**Vesicular inhibitory amino acid transporter (Slc32a1), Rattus norvegicus [O35458]**

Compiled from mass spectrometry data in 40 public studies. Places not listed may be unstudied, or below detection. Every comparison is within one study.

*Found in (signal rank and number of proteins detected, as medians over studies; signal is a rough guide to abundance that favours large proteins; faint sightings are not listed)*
* medial amygdala	rank 380 of 4500 (1 study)
* lateral septum	rank 370 of 3800 (1 study)
* spinal cord	rank 670 of 5500 (4 studies, 290 to 3000)
* retina	rank 260 of 690 (1 study)
* nucleus accumbens	rank 900 of 5900 (2 studies)
* neocortex	rank 770 of 3300 (1 study)
* hippocampus	rank 920 of 4200 (10 studies, middle half 720 to 1000)
* spinal dorsal horn	rank 630 of 1700 (1 study)
* cerebellar white matter	rank 1100 of 4900 (1 study)
* medial prefrontal cortex	rank 1100 of 4500 (1 study)
* frontal cortex	rank 1500 of 5800 (2 studies, 970 to 2000)
* cerebellum molecular layer	rank 1400 of 5100 (1 study)
* brain	rank 1200 of 3200 (9 studies, middle half 1000 to 1300)
* cortical neurons	rank 1500 of 4700 (1 study)
* cerebral cortex	rank 1800 of 3900 (1 study)
* trigeminal ganglion	rank 2700 of 4800 (1 study)
* neurointermediate lobe of pituitary	rank 4400 of 7800 (1 study)

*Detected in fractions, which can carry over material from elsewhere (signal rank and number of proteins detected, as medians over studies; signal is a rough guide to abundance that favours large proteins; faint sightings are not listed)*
* brain, synaptic vesicles	rank 36 of 2300 (2 studies, 24 to 48)
* cultured neurons, membranes	rank 270 of 2300 (1 study)
* prefrontal cortex, synaptosomes	rank 360 of 1800 (1 study)
* striatum, membranes	rank 580 of 2400 (1 study)
* frontal cortex, synaptosomes	rank 1600 of 6700 (1 study)

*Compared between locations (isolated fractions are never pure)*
* synaptic vesicle fraction vs synaptosome fraction, in Rattus norvegicus brain: 23x higher (n=3)